Ciao3, Cytosolic iron-sulfur assembly component 3, Mus musculus

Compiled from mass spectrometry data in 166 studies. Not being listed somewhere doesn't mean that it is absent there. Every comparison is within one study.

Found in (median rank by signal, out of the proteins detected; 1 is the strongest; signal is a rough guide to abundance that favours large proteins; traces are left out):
immortalized macrophages [#1200 of 4900 (1 study)]
Hepa 1-6 cells [#2300 of 7800 (1 study)]
reticulocytes [#1300 of 2500 (1 study)]
cortical neurons [#2500 of 7700 (2 studies, 630 to 4300)]
bone marrow inflammatory monocytes [#2300 of 6700 (1 study)]
neuroblastoma tumor [#2800 of 8200 (2 studies, 2500 to 3100)]
NSC-34 cells [#2600 of 6300 (1 study)]
soleus muscle [#2300 of 5100 (2 studies, 1900 to 2800)]
N9 microglia [#2700 of 6300 (1 study)]
heart left ventricle [#2500 of 5000 (1 study)]
activated CD4+ T cells [#2400 of 4600 (2 studies, 1900 to 2900)]
AML cells [#2700 of 5600 (1 study)]
blood progenitor cells [#3300 of 8300 (1 study)]
hepatocytes [#3200 of 7700 (2 studies, 2800 to 3700)]
left ventricle [#2700 of 4900 (3 studies, 1100 to 3000)]
pancreatic cancer organoids [#2800 of 5100 (1 study)]
liver [#3000 of 5700 (39 studies, middle half 2600 to 3400)]
heart [#2800 of 5100 (8 studies, middle half 2500 to 3300)]
B cells [#3300 of 6800 (2 studies, 3200 to 3400)]
round spermatids [#3500 of 7000 (1 study)]
right atrium [#3100 of 5500 (2 studies, 2900 to 3300)]
microglia [#3300 of 6300 (5 studies, 3000 to 5200)]
spermatogonia [#3600 of 7300 (1 study)]
activated B cells [#3700 of 7800 (2 studies, 3300 to 4100)]
right ventricle [#2900 of 4900 (2 studies, 2900 to 3000)]
spermatocytes [#3500 of 7000 (1 study)]
left atrium [#3100 of 5300 (2 studies, 2900 to 3200)]
skeletal muscle [#3400 of 6200 (2 studies, 2600 to 4200)]
brown adipose tissue [#3400 of 6300 (2 studies, 3200 to 3600)]
diaphragm [#3400 of 6100 (1 study)]
RAW264.7 cells [#3300 of 5700 (2 studies, 3100 to 3500)]
peritoneal macrophages [#3600 of 6800 (1 study)]
cortical astrocytes [#3500 of 6500 (1 study)]
immortalized bone marrow-derived macrophages [#3100 of 5100 (3 studies, 1400 to 3400)]
T-cell blasts [#2800 of 4100 (1 study)]
kidney [#3600 of 6300 (12 studies, middle half 3400 to 4100)]
spleen B cells [#3500 of 5900 (2 studies, 3200 to 3700)]
striatum [#4000 of 7700 (2 studies, 3900 to 4100)]
lymph node T cells [#3900 of 7000 (1 study)]
adipose tissue [#3700 of 6500 (1 study)]
hypothalamus [#3700 of 6300 (1 study)]
BV-2 cells [#4000 of 7100 (2 studies, 3700 to 4200)]
iKras PDAC cells [#3400 of 5100 (1 study)]
preosteoclasts [#3500 of 5600 (1 study)]
Ba/F3 cells [#3400 of 4900 (1 study)]
splenic red pulp macrophages [#3900 of 6400 (1 study)]
BMA3.1A7 cells [#3600 of 5500 (1 study)]
kidney tubules [#4000 of 6600 (1 study)]
IMG microglial cells [#4300 of 7700 (2 studies, 4100 to 4600)]
MIN6 cells [#4500 of 8300 (1 study)]
astrocytes [#3900 of 6200 (1 study)]
cerebral cortex [#4300 of 7700 (2 studies, 3600 to 5000)]
small intestine [#3800 of 6000 (2 studies, 3500 to 4100)]
J774A.1 cells [#3900 of 5900 (1 study)]
visceral adipose tissue [#4700 of 8700 (1 study)]
Th2 cells [#4300 of 7100 (1 study)]
embryonic fibroblasts [#4300 of 7100 (2 studies, 4100 to 4500)]
lung adenocarcinoma cells [#3800 of 5500 (1 study)]
pancreas [#4400 of 7400 (2 studies, 4400 to 4500)]
spleen [#4700 of 8200 (6 studies, 3600 to 4900)]
bone marrow-derived macrophages [#4200 of 6500 (3 studies, 3700 to 4300)]
bone marrow [#4600 of 7600 (2 studies, 4200 to 4900)]
epididymal white adipose tissue [#4400 of 6700 (2 studies, 3700 to 5000)]
subcutaneous adipose tissue [#5000 of 8700 (1 study)]
cultured microglia [#4500 of 7000 (1 study)]
distal colon [#4200 of 6000 (1 study)]
gonadal adipose tissue [#4300 of 6400 (1 study)]
embryonic stem cells [#4600 of 7200 (7 studies, 3000 to 5400)]
spinal cord macrophages [#4900 of 8400 (1 study)]
MutuDC cells [#4300 of 6400 (1 study)]
ileum [#4200 of 6100 (1 study)]
intestine [#4800 of 7800 (2 studies, 4700 to 4900)]
hippocampus [#4600 of 7000 (4 studies, 3700 to 5100)]
T cells [#4500 of 6800 (2 studies, 4300 to 4800)]
forearm bone [#4400 of 6400 (1 study)]
colon [#5300 of 9400 (2 studies, 5100 to 5500)]
forebrain [#4800 of 7600 (1 study)]
C2C12 cells [#4700 of 7200 (1 study)]
ML-1 cells [#4700 of 7000 (1 study)]
podocytes [#4900 of 7400 (1 study)]
CD8+ T cells [#4900 of 7400 (4 studies, 3700 to 5400)]
thalamus [#5400 of 8800 (1 study)]
testis [#5600 of 9600 (2 studies, 5400 to 5900)]
retina [#5000 of 7500 (2 studies, 4800 to 5200)]
gonadal white adipocytes [#5000 of 7600 (1 study)]
glomeruli [#5700 of 9700 (1 study)]
anterior presomitic mesoderm [#5000 of 7500 (1 study)]
posterior presomitic mesoderm [#5000 of 7400 (1 study)]
thymus [#5300 of 8000 (1 study)]
somites [#5100 of 7500 (1 study)]
colon epithelial cells [#5200 of 7700 (1 study)]
CD4+ T cells [#5100 of 7400 (3 studies, 4200 to 5200)]
brain [#5300 of 7800 (7 studies, 2200 to 6000)]
stomach [#5400 of 8000 (2 studies, 5200 to 5600)]
ovary [#5400 of 7900 (1 study)]

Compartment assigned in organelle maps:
cytoplasm [liver]

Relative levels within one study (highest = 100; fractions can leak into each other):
fractions of neural stem cells: cytosol 100, whole 73, nucleus 15

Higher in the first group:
Lonp1 siRNA knockdown (48 h) vs non-targeting siRNA [immortalized mouse embryonic fibroblasts]: quantified only in LONP1 KD (n=3)
4 weeks vs 1 week of age [kidney of C57BL/6J mice]: 1.6× (n=10)
hepatocyte-specific Atg7 knockout vs control [cytoplasmic fraction of livers from 3-month-old C57BL/6 mice]: 1.8×

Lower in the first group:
activated vs naive [primary B cells from mouse lymph nodes]: 1.8× (n=3)
anti-CD40 + IL-4 (40 h) vs naive [B cells purified from lymph nodes of adult C57BL/6 mice]: 1.6× (n=3)
CRM12 C. rodentium-attached cells (6 dpi) vs uninfected [EpCAM+ colonic epithelial cells sorted from distal colon of C57BL/6 mice]: 1.6× (n=3)
Usp30 knockout vs wild type, IL-2 maintained [in vitro activated cytotoxic T lymphocytes from mouse, maintained in IL-2]: 1.5× (n=4)
CYLD-deficient vs wild-type, day 3 of reprogramming [mouse embryonic fibroblasts and early iPSC colonies during reprogramming with Yamanaka factors]: 2.2× (n=3)
CYLD-deficient vs wild-type, day 4 of reprogramming [mouse embryonic fibroblasts and early iPSC colonies during reprogramming with Yamanaka factors]: 3.3× (n=3)
day 3 vs day 0 of reprogramming, CYLD-deficient [mouse embryonic fibroblasts and early iPSC colonies during reprogramming with Yamanaka factors]: 2.2× (n=3)
LPS (6 h) vs untreated [immortalized mouse macrophages (wild type)]: 1.8× (n=3)
sepsis-associated acute kidney injury vs sepsis without kidney injury, both 24 h after LPS [kidney of adult male C57BL/6 mice]: 1.5× (n=6)
bafilomycin A1 vs mock [MutuDC dendritic cell line from mouse]: 3.8× (n=3)
IFN-γ and LPS (24 h) vs untreated [mouse RAW264.7 macrophage cell line]: 4.4× (n=3, technical repeats)

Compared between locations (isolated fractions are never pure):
kidney vs liver, ZT4 [Mus musculus nuclear extract]: 1.8× higher (n=3)
lung vs liver, ZT10 [Mus musculus nuclear extract]: 2.8× lower (n=3)
nucleus vs cytosol [mouse neural stem cells]: 6.3× lower (n=4)